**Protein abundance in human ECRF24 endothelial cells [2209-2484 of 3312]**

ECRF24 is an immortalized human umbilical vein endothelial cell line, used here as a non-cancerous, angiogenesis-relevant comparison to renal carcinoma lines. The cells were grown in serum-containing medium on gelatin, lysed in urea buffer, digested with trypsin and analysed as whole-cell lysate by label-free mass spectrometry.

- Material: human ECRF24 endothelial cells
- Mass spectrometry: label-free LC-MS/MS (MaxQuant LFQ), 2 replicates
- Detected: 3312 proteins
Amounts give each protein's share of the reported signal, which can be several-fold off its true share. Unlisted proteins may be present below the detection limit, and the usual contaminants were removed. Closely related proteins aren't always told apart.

2209. THOC6, THO complex subunit 6 [Q86W42]	16 ppm
2210. GOSR2, Golgi SNAP receptor complex member 2 [O14653]	15 ppm
2211. ABR, Active breakpoint cluster region-related protein [Q12979]	15 ppm
2212. ATP2C1, Calcium-transporting ATPase type 2C member 1 [P98194]	15 ppm
2213. GPX8, Probable glutathione peroxidase 8 [Q8TED1]	15 ppm
2214. SERINC1, Serine incorporator 1 [Q9NRX5]	15 ppm
2215. HOOK3, Protein Hook homolog 3 [Q86VS8]	15 ppm
2216. GLB1, Beta-galactosidase [P16278]	15 ppm
2217. GLIPR2, Golgi-associated plant pathogenesis-related protein 1 [Q9H4G4]	15 ppm
2218. PTPN12, Tyrosine-protein phosphatase non-receptor type 12 [Q05209]	15 ppm
2219. CUL1, Cullin-1 [Q13616]	15 ppm
2220. FHL3, Four and a half LIM domains protein 3 [Q13643]	15 ppm
2221. CCDC86, Coiled-coil domain-containing protein 86 [Q9H6F5]	15 ppm
2222. LAMTOR5, Ragulator complex protein LAMTOR5 [O43504]	15 ppm
2223. PDE12, 2',5'-phosphodiesterase 12 [Q6L8Q7]	15 ppm
2224. PMPCB, Mitochondrial-processing peptidase subunit beta [O75439]	15 ppm
2225. DNMBP, Dynamin-binding protein [Q6XZF7]	15 ppm
2226. UACA, Uveal autoantigen with coiled-coil domains and ankyrin repeats [Q9BZF9]	15 ppm
2227. ENSA, Alpha-endosulfine [O43768]	15 ppm
2228. NCDN, Neurochondrin [Q9UBB6]	15 ppm
2229. NPTN, Neuroplastin [Q9Y639]	15 ppm
2230. NSA2, Ribosome biogenesis protein NSA2 homolog [O95478]	15 ppm
2231. DCP1A, mRNA-decapping enzyme 1A [Q9NPI6]	15 ppm
2232. DARS2, Aspartate--tRNA ligase, mitochondrial [Q6PI48]	15 ppm
2233. NOS3, Nitric oxide synthase 3 [P29474]	15 ppm
2234. UBE2G2, Ubiquitin-conjugating enzyme E2 G2 [P60604]	15 ppm
2235. GOLIM4, Golgi integral membrane protein 4 [O00461]	15 ppm
2236. LSG1, Large subunit GTPase 1 homolog [Q9H089]	15 ppm
2237. KIF4A/KIF4B, Chromosome-associated kinesin KIF4A [O95239]	15 ppm
2238. LIG1, DNA ligase 1 [P18858]	15 ppm
2239. EMC2, ER membrane protein complex subunit 2 [Q15006]	15 ppm
2240. ESYT2, Extended synaptotagmin-2 [A0FGR8]	15 ppm
2241. MRPL4, Large ribosomal subunit protein uL4m [Q9BYD3]	15 ppm
2242. ATP6V0D1, V-type proton ATPase subunit d 1 [P61421]	15 ppm
2243. MAP7D1, MAP7 domain-containing protein 1 [Q3KQU3]	15 ppm
2244. PUM3, Pumilio homolog 3 [Q15397]	15 ppm
2245. SRXN1, Sulfiredoxin-1 [Q9BYN0]	15 ppm
2246. NACC1, Nucleus accumbens-associated protein 1 [Q96RE7]	15 ppm
2247. NUP188, Nucleoporin NUP188 [Q5SRE5]	15 ppm
2248. EIF4E2, Eukaryotic translation initiation factor 4E type 2 [O60573]	15 ppm
2249. CDK2, Cyclin-dependent kinase 2 [P24941]	15 ppm
2250. DHX38, Pre-mRNA-splicing factor ATP-dependent RNA helicase PRP16 [Q92620]	15 ppm
2251. PEAR1, Platelet endothelial aggregation receptor 1 [Q5VY43]	15 ppm
2252. CEBPZ, CCAAT/enhancer-binding protein zeta [Q03701]	15 ppm
2253. ATG4B, Cysteine protease ATG4B [Q9Y4P1]	15 ppm
2254. ESF1, ESF1 homolog [Q9H501]	14 ppm
2255. CHMP3, Charged multivesicular body protein 3 [Q9Y3E7]	14 ppm
2256. TPMT, Thiopurine S-methyltransferase [P51580]	14 ppm
2257. HINT2, Adenosine 5'-monophosphoramidase HINT2 [Q9BX68]	14 ppm
2258. GINS4, DNA replication complex GINS protein SLD5 [Q9BRT9]	14 ppm
2259. GSTM3, Glutathione S-transferase Mu 3 [P21266]	14 ppm
2260. POLR2C, DNA-directed RNA polymerase II subunit RPB3 [P19387]	14 ppm
2261. PTRHD1, Putative peptidyl-tRNA hydrolase PTRHD1 [Q6GMV3]	14 ppm
2262. GGH, Gamma-glutamyl hydrolase [Q92820]	14 ppm
2263. GCA, Grancalcin [P28676]	14 ppm
2264. DDX56, Probable ATP-dependent RNA helicase DDX56 [Q9NY93]	14 ppm
2265. SEH1L, Nucleoporin SEH1 [Q96EE3]	14 ppm
2266. SFXN3, Sideroflexin-3 [Q9BWM7]	14 ppm
2267. TAOK3, Serine/threonine-protein kinase TAO3 [Q9H2K8]	14 ppm
2268. SERPINB1/SERPINI2, Leukocyte elastase inhibitor [P30740]	14 ppm
2269. MRPL1, Large ribosomal subunit protein uL1m [Q9BYD6]	14 ppm
2270. DHX16, Pre-mRNA-splicing factor ATP-dependent RNA helicase DHX16 [O60231]	14 ppm
2271. RAI14, Ankycorbin [Q9P0K7]	14 ppm
2272. RAB5A, Ras-related protein Rab-5A [P20339]	14 ppm
2273. GNPNAT1, Glucosamine 6-phosphate N-acetyltransferase [Q96EK6]	14 ppm
2274. Q6ZSR9, Uncharacterized protein FLJ45252	14 ppm
2275. RPS6KA3/RPS6KA6, Ribosomal protein S6 kinase alpha-3 [P51812]	14 ppm
2276. SUPT6H, Transcription elongation factor SPT6 [Q7KZ85]	14 ppm
2277. ZC3H11A, Zinc finger CCCH domain-containing protein 11A [O75152]	14 ppm
2278. ENOPH1, Enolase-phosphatase E1 [Q9UHY7]	14 ppm
2279. PSMB8, Proteasome subunit beta type-8 [P28062]	14 ppm
2280. MCRIP1, Mapk-regulated corepressor-interacting protein 1 [C9JLW8]	14 ppm
2281. BCAS2, Pre-mRNA-splicing factor SPF27 [O75934]	14 ppm
2282. PIR, Pirin [O00625]	14 ppm
2283. YLPM1, YLP motif-containing protein 1 [P49750]	14 ppm
2284. STK38, Serine/threonine-protein kinase 38 [Q15208]	14 ppm
2285. LAPTM4B, Lysosomal-associated transmembrane protein 4B [Q86VI4]	14 ppm
2286. AGK, Acylglycerol kinase, mitochondrial [Q53H12]	14 ppm
2287. MGST1, Microsomal glutathione S-transferase 1 [P10620]	14 ppm
2288. RBM19, Probable RNA-binding protein 19 [Q9Y4C8]	14 ppm
2289. SKIC3, Superkiller complex protein 3 [Q6PGP7]	14 ppm
2290. OGFR, Opioid growth factor receptor [Q9NZT2]	13 ppm
2291. TBCD, Tubulin-specific chaperone D [Q9BTW9]	13 ppm
2292. PBDC1, Protein PBDC1 [Q9BVG4]	13 ppm
2293. LZTFL1, Leucine zipper transcription factor-like protein 1 [Q9NQ48]	13 ppm
2294. NKRF, NF-kappa-B-repressing factor [O15226]	13 ppm
2295. ILVBL, 2-hydroxyacyl-CoA lyase 2 [A1L0T0]	13 ppm
2296. PCLAF, PCNA-associated factor [Q15004]	13 ppm
2297. FKBP8, Peptidyl-prolyl cis-trans isomerase FKBP8 [Q14318]	13 ppm
2298. ENY2, Transcription and mRNA export factor ENY2 [Q9NPA8]	13 ppm
2299. PLBD2, Putative phospholipase B-like 2 [Q8NHP8]	13 ppm
2300. PELP1, Proline-, glutamic acid- and leucine-rich protein 1 [Q8IZL8]	13 ppm
2301. HMGN5, High mobility group nucleosome-binding domain-containing protein 5 [P82970]	13 ppm
2302. CLPTM1, Putative lipid scramblase CLPTM1 [O96005]	13 ppm
2303. CD99, CD99 antigen [P14209]	13 ppm
2304. TIMM10, Mitochondrial import inner membrane translocase subunit Tim10 [P62072]	13 ppm
2305. CDC123, Translation initiation factor eIF2 assembly protein [O75794]	13 ppm
2306. IDI1/IDI2, Isopentenyl-diphosphate Delta-isomerase 1 [Q13907]	13 ppm
2307. CHP1, Calcineurin B homologous protein 1 [Q99653]	13 ppm
2308. ATP5F1EP2/ATP5F1E, ATP synthase subunit epsilon-like protein, mitochondrial [Q5VTU8]	13 ppm
2309. DYNLL2, Dynein light chain 2, cytoplasmic [Q96FJ2]	13 ppm
2310. VPS4A/FIGNL1, Vacuolar protein sorting-associated protein 4A [Q9UN37]	13 ppm
2311. UPF2, Regulator of nonsense transcripts 2 [Q9HAU5]	13 ppm
2312. COMMD8, COMM domain-containing protein 8 [Q9NX08]	13 ppm
2313. XRCC1, DNA repair protein XRCC1 [P18887]	13 ppm
2314. MRPL44, Large ribosomal subunit protein mL44 [Q9H9J2]	13 ppm
2315. SLC2A14/SLC2A3, Solute carrier family 2, facilitated glucose transporter member 14 [Q8TDB8]	13 ppm
2316. MTCH1, Mitochondrial carrier homolog 1 [Q9NZJ7]	13 ppm
2317. NECAP2, Adaptin ear-binding coat-associated protein 2 [Q9NVZ3]	13 ppm
2318. POGLUT3, Protein O-glucosyltransferase 3 [Q7Z4H8]	13 ppm
2319. MT-ATP8, ATP synthase F(0) complex subunit 8 [P03928]	13 ppm
2320. SRA1, Steroid receptor RNA activator 1 [Q9HD15]	13 ppm
2321. DPM1, Dolichol-phosphate mannosyltransferase subunit 1 [O60762]	13 ppm
2322. UBE2T, Ubiquitin-conjugating enzyme E2 T [Q9NPD8]	13 ppm
2323. HARS2, Histidine--tRNA ligase, mitochondrial [P49590]	13 ppm
2324. RNF126, E3 ubiquitin-protein ligase RNF126 [Q9BV68]	13 ppm
2325. NDUFAF2, NADH dehydrogenase [ubiquinone] 1 alpha subcomplex assembly factor 2 [Q8N183]	13 ppm
2326. SMARCA4/SMARCA2, SWI/SNF-related matrix-associated actin-dependent regulator of chromatin subfamily A member 4 [P51532]	13 ppm
2327. REXO4, RNA exonuclease 4 [Q9GZR2]	13 ppm
2328. STAMBP, STAM-binding protein [O95630]	13 ppm
2329. CD93, Complement component C1q receptor [Q9NPY3]	13 ppm
2330. NOL7, U3 small nucleolar RNA-associated protein NOL7 [Q9UMY1]	13 ppm
2331. PSMF1, Proteasome inhibitor PI31 subunit [Q92530]	13 ppm
2332. SCRIB, Protein scribble homolog [Q14160]	13 ppm
2333. PDS5B, Sister chromatid cohesion protein PDS5 homolog B [Q9NTI5]	13 ppm
2334. SACM1L, Phosphatidylinositol-3-phosphatase SAC1 [Q9NTJ5]	13 ppm
2335. TRMT6, tRNA (adenine(58)-N(1))-methyltransferase non-catalytic subunit TRM6 [Q9UJA5]	13 ppm
2336. NUDT4/NUDT11/NUDT10, Diphosphoinositol polyphosphate phosphohydrolase 2 [Q9NZJ9]	13 ppm
2337. TNFRSF10B, Tumor necrosis factor receptor superfamily member 10B [O14763]	13 ppm
2338. NOB1, RNA-binding protein NOB1 [Q9ULX3]	13 ppm
2339. UBE2V2, Ubiquitin-conjugating enzyme E2 variant 2 [Q15819]	13 ppm
2340. TFCP2, Alpha-globin transcription factor CP2 [Q12800]	12 ppm
2341. MRPL54, Large ribosomal subunit protein mL54 [Q6P161]	12 ppm
2342. HIBADH, 3-hydroxyisobutyrate dehydrogenase, mitochondrial [P31937]	12 ppm
2343. ECSCR, Endothelial cell-specific chemotaxis regulator [Q19T08]	12 ppm
2344. XAB2, Pre-mRNA-splicing factor SYF1 [Q9HCS7]	12 ppm
2345. HECTD1, E3 ubiquitin-protein ligase HECTD1 [Q9ULT8]	12 ppm
2346. HSPA4L, Heat shock 70 kDa protein 4L [O95757]	12 ppm
2347. PELO, Protein pelota homolog [Q9BRX2]	12 ppm
2348. PPME1, Protein phosphatase methylesterase 1 [Q9Y570]	12 ppm
2349. GOLPH3, Golgi phosphoprotein 3 [Q9H4A6]	12 ppm
2350. BAX, Apoptosis regulator BAX [Q07812]	12 ppm
2351. CCDC12, Coiled-coil domain-containing protein 12 [Q8WUD4]	12 ppm
2352. PRPF3, U4/U6 small nuclear ribonucleoprotein Prp3 [O43395]	12 ppm
2353. CD276, CD276 antigen [Q5ZPR3]	12 ppm
2354. NSDHL, Sterol-4-alpha-carboxylate 3-dehydrogenase, decarboxylating [Q15738]	12 ppm
2355. MRPL3, Large ribosomal subunit protein uL3m [P09001]	12 ppm
2356. GATD3, Glutamine amidotransferase-like class 1 domain-containing protein 3, mitochondrial [P0DPI2]	12 ppm
2357. PNPLA8, Calcium-independent phospholipase A2-gamma [Q9NP80]	12 ppm
2358. NOC4L, Nucleolar complex protein 4 homolog [Q9BVI4]	12 ppm
2359. JAM3, Junctional adhesion molecule C [Q9BX67]	12 ppm
2360. HHIP, Hedgehog-interacting protein [Q96QV1]	12 ppm
2361. EPHB4, Ephrin type-B receptor 4 [P54760]	12 ppm
2362. SAMM50, Sorting and assembly machinery component 50 homolog [Q9Y512]	12 ppm
2363. NDUFV3, NADH dehydrogenase [ubiquinone] flavoprotein 3, mitochondrial [P56181]	12 ppm
2364. HMGN1, Non-histone chromosomal protein HMG-14 [P05114]	12 ppm
2365. UBE2O, (E3-independent) E2 ubiquitin-conjugating enzyme [Q9C0C9]	12 ppm
2366. ATP5ME, ATP synthase F(0) complex subunit e, mitochondrial [P56385]	12 ppm
2367. IGFALS, Insulin-like growth factor-binding protein complex acid labile subunit [P35858]	12 ppm
2368. MRPL24, Large ribosomal subunit protein uL24m [Q96A35]	12 ppm
2369. PUS1, Pseudouridylate synthase 1 homolog [Q9Y606]	12 ppm
2370. KCTD5, BTB/POZ domain-containing protein KCTD5 [Q9NXV2]	12 ppm
2371. SARS2, Serine--tRNA ligase, mitochondrial [Q9NP81]	12 ppm
2372. SMAP1, Stromal membrane-associated protein 1 [Q8IYB5]	12 ppm
2373. PI4K2A, Phosphatidylinositol 4-kinase type 2-alpha [Q9BTU6]	12 ppm
2374. LNPEP, Leucyl-cystinyl aminopeptidase [Q9UIQ6]	12 ppm
2375. KIF2C, Kinesin-like protein KIF2C [Q99661]	12 ppm
2376. NDUFS8, NADH dehydrogenase [ubiquinone] iron-sulfur protein 8, mitochondrial [O00217]	12 ppm
2377. STXBP2, Syntaxin-binding protein 2 [Q15833]	12 ppm
2378. MRPL49, Large ribosomal subunit protein mL49 [Q13405]	12 ppm
2379. ADNP, Activity-dependent neuroprotector homeobox protein [Q9H2P0]	12 ppm
2380. UBL5, Ubiquitin-like protein 5 [Q9BZL1]	12 ppm
2381. UTP18, U3 small nucleolar RNA-associated protein 18 homolog [Q9Y5J1]	12 ppm
2382. AARSD1, Alanyl-tRNA editing protein Aarsd1 [Q9BTE6]	12 ppm
2383. ARF6, ADP-ribosylation factor 6 [P62330]	12 ppm
2384. SNX9, Sorting nexin-9 [Q9Y5X1]	12 ppm
2385. INF2, Inverted formin-2 [Q27J81]	12 ppm
2386. AGO2, Protein argonaute-2 [Q9UKV8]	11 ppm
2387. FAHD2A/FAHD2B, Oxaloacetate tautomerase FAHD2A, mitochondrial [Q96GK7]	11 ppm
2388. MRPL19, Large ribosomal subunit protein bL19m [P49406]	11 ppm
2389. HTATSF1, 17S U2 SnRNP complex component HTATSF1 [O43719]	11 ppm
2390. TRAM1, Translocating chain-associated membrane protein 1 [Q15629]	11 ppm
2391. UBE2A, Ubiquitin-conjugating enzyme E2 A [P49459]	11 ppm
2392. TATDN1, Deoxyribonuclease TATDN1 [Q6P1N9]	11 ppm
2393. AK4, Adenylate kinase 4, mitochondrial [P27144]	11 ppm
2394. GINS3, DNA replication complex GINS protein PSF3 [Q9BRX5]	11 ppm
2395. PPP1R8, Nuclear inhibitor of protein phosphatase 1 [Q12972]	11 ppm
2396. UQCRQ, Cytochrome b-c1 complex subunit 8 [O14949]	11 ppm
2397. EXOSC10, Exosome complex component 10 [Q01780]	11 ppm
2398. ERGIC1, Endoplasmic reticulum-Golgi intermediate compartment protein 1 [Q969X5]	11 ppm
2399. GMPR, GMP reductase 1 [P36959]	11 ppm
2400. EXOSC1, Exosome complex component CSL4 [Q9Y3B2]	11 ppm
2401. POLR2E, DNA-directed RNA polymerases I, II, and III subunit RPABC1 [P19388]	11 ppm
2402. POLD2, DNA polymerase delta subunit 2 [P49005]	11 ppm
2403. L3HYPDH, Trans-3-hydroxy-L-proline dehydratase [Q96EM0]	11 ppm
2404. STX12, Syntaxin-12 [Q86Y82]	11 ppm
2405. KRR1, KRR1 small subunit processome component homolog [Q13601]	11 ppm
2406. ABCD3, ATP-binding cassette sub-family D member 3 [P28288]	11 ppm
2407. MRPL47, Large ribosomal subunit protein uL29m [Q9HD33]	11 ppm
2408. DIP2B, Disco-interacting protein 2 homolog B [Q9P265]	11 ppm
2409. PSME3IP1, PSME3-interacting protein [Q9GZU8]	11 ppm
2410. ATP5MF, ATP synthase F(0) complex subunit f, mitochondrial [P56134]	11 ppm
2411. EPB41, Protein 4.1 [P11171]	11 ppm
2412. SLC30A1, Proton-coupled zinc antiporter SLC30A1 [Q9Y6M5]	11 ppm
2413. ARMC1, Armadillo repeat-containing protein 1 [Q9NVT9]	11 ppm
2414. GDF15, Growth/differentiation factor 15 [Q99988]	11 ppm
2415. ERAL1, GTPase Era, mitochondrial [O75616]	11 ppm
2416. ADGRG1, Adhesion G-protein coupled receptor G1 [Q9Y653]	11 ppm
2417. TGOLN2, Trans-Golgi network integral membrane protein 2 [O43493]	11 ppm
2418. PLPBP, Pyridoxal phosphate homeostasis protein [O94903]	11 ppm
2419. ASAP1, Arf-GAP with SH3 domain, ANK repeat and PH domain-containing protein 1 [Q9ULH1]	11 ppm
2420. ISOC1, Isochorismatase domain-containing protein 1 [Q96CN7]	11 ppm
2421. HMGCS1/HMGCS2, Hydroxymethylglutaryl-CoA synthase, cytoplasmic [Q01581]	11 ppm
2422. MPHOSPH10, U3 small nucleolar ribonucleoprotein protein MPP10 [O00566]	11 ppm
2423. NFS1, Cysteine desulfurase [Q9Y697]	11 ppm
2424. EPN1/EPN3, Epsin-1 [Q9Y6I3]	11 ppm
2425. BRK1, Protein BRICK1 [Q8WUW1]	11 ppm
2426. TTC27, Tetratricopeptide repeat protein 27 [Q6P3X3]	11 ppm
2427. MRPL14, Large ribosomal subunit protein uL14m [Q6P1L8]	11 ppm
2428. DAP3, Small ribosomal subunit protein mS29 [P51398]	11 ppm
2429. GEMIN4, Gem-associated protein 4 [P57678]	11 ppm
2430. FTL, Ferritin light chain [P02792]	11 ppm
2431. LLPH, Protein LLP homolog [Q9BRT6]	11 ppm
2432. DNAJC5, DnaJ homolog subfamily C member 5 [Q9H3Z4]	11 ppm
2433. SORBS3, Vinexin [O60504]	11 ppm
2434. ANTXR2, Anthrax toxin receptor 2 [P58335]	11 ppm
2435. ABCF3, ATP-binding cassette sub-family F member 3 [Q9NUQ8]	11 ppm
2436. SYMPK, Symplekin [Q92797]	11 ppm
2437. GOLGB1, Golgin subfamily B member 1 [Q14789]	11 ppm
2438. FNDC3B, Fibronectin type III domain-containing protein 3B [Q53EP0]	11 ppm
2439. RRAGA/RRAGB, Ras-related GTP-binding protein A [Q7L523]	11 ppm
2440. SELENOF, Selenoprotein F [O60613]	11 ppm
2441. HS1BP3, HCLS1-binding protein 3 [Q53T59]	10 ppm
2442. CHLSN, Protein cholesin [Q9BRJ6]	10 ppm
2443. MRPS34, Small ribosomal subunit protein mS34 [P82930]	10 ppm
2444. RPE/RPEL1, Ribulose-phosphate 3-epimerase [Q96AT9]	10 ppm
2445. LACTB, Serine beta-lactamase-like protein LACTB, mitochondrial [P83111]	10 ppm
2446. IPO8, Importin-8 [O15397]	10 ppm
2447. SCAMP1, Secretory carrier-associated membrane protein 1 [O15126]	10 ppm
2448. TIA1, Cytotoxic granule associated RNA binding protein TIA1 [P31483]	10 ppm
2449. IFIT2, Interferon-induced protein with tetratricopeptide repeats 2 [P09913]	10 ppm
2450. CBS, Cystathionine beta-synthase [P35520]	10 ppm
2451. GAK, Cyclin-G-associated kinase [O14976]	10 ppm
2452. NDUFB4, NADH dehydrogenase [ubiquinone] 1 beta subcomplex subunit 4 [O95168]	10 ppm
2453. GOLT1B, Vesicle transport protein GOT1B [Q9Y3E0]	10 ppm
2454. CALCOCO2, Calcium-binding and coiled-coil domain-containing protein 2 [Q13137]	10 ppm
2455. DNAJC3, DnaJ homolog subfamily C member 3 [Q13217]	10 ppm
2456. MRPS2, Small ribosomal subunit protein uS2m [Q9Y399]	10 ppm
2457. CLASP1, CLIP-associating protein 1 [Q7Z460]	10 ppm
2458. MRPL11, Large ribosomal subunit protein uL11m [Q9Y3B7]	10 ppm
2459. UQCR10, Cytochrome b-c1 complex subunit 9 [Q9UDW1]	10 ppm
2460. SMCHD1, Structural maintenance of chromosomes flexible hinge domain-containing protein 1 [A6NHR9]	10 ppm
2461. EPHX1, Epoxide hydrolase 1 [P07099]	10 ppm
2462. WASHC4, WASH complex subunit 4 [Q2M389]	10 ppm
2463. COPG2, Coatomer subunit gamma-2 [Q9UBF2]	10 ppm
2464. RBM10, RNA-binding protein 10 [P98175]	10 ppm
2465. CUSTOS, Protein CUSTOS [Q96C57]	10 ppm
2466. MAN2B1, Lysosomal alpha-mannosidase [O00754]	10 ppm
2467. LAPTM5, Lysosomal-associated transmembrane protein 5 [Q13571]	10 ppm
2468. LRBA, Lipopolysaccharide-responsive and beige-like anchor protein [P50851]	10 ppm
2469. NIF3L1, NIF3-like protein 1 [Q9GZT8]	10 ppm
2470. PRKRA, Interferon-inducible double-stranded RNA-dependent protein kinase activator A [O75569]	10 ppm
2471. WASL, Actin nucleation-promoting factor WASL [O00401]	10 ppm
2472. KIF11, Kinesin-like protein KIF11 [P52732]	10 ppm
2473. TTC4, Tetratricopeptide repeat protein 4 [O95801]	10 ppm
2474. ANLN, Anillin [Q9NQW6]	10 ppm
2475. ZC3H14, Zinc finger CCCH domain-containing protein 14 [Q6PJT7]	10 ppm
2476. MRPL18, Large ribosomal subunit protein uL18m [Q9H0U6]	10 ppm
2477. OCIAD1, OCIA domain-containing protein 1 [Q9NX40]	10 ppm
2478. CD46, Membrane cofactor protein [P15529]	9.9 ppm
2479. ZFAND1, AN1-type zinc finger protein 1 [Q8TCF1]	9.9 ppm
2480. ZW10, Centromere/kinetochore protein zw10 homolog [O43264]	9.9 ppm
2481. ECHDC1, Ethylmalonyl-CoA decarboxylase [Q9NTX5]	9.9 ppm
2482. RPP30, Ribonuclease P protein subunit p30 [P78346]	9.9 ppm
2483. POLE3, DNA polymerase epsilon subunit 3 [Q9NRF9]	9.9 ppm
2484. ERAP2, Endoplasmic reticulum aminopeptidase 2 [Q6P179]	9.9 ppm